Arabidopsis thaliana PER8, Peroxidase 8

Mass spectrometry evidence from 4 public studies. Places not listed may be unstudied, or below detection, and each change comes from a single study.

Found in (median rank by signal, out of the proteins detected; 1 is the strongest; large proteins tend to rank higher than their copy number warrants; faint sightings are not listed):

• root: #1900 of 6600 (3 studies, 1000 to 4000)

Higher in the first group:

• nitrogen starvation vs control with nitrogen, in atg5 knockout, in Arabidopsis thaliana plants: 5.8x (n=4)

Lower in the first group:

• nitrogen starvation vs control with nitrogen, in Arabidopsis thaliana Col-0 plants: 1.5x (n=4)
• nitrogen starvation vs control with nitrogen, in atg7 knockout, in Arabidopsis thaliana plants: quantified only in atg7 control (n=4)
• nitrogen starvation vs control with nitrogen, in atg8 nine-gene mutant, in Arabidopsis thaliana plants: quantified only in atg8 control (n=4)